## Homo sapiens ZNF540, Zinc finger protein 540 [Q8NDQ6]

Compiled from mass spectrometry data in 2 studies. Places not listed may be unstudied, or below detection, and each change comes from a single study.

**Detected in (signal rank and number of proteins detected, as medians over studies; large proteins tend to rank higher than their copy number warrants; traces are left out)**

- KCNR cells; #5700 of 8700 (1 study)
- Mast97 cells; #5900 of 8700 (1 study)
- SH-SY5Y cells; #6000 of 8700 (1 study)

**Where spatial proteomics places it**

- nucleus; iNeurons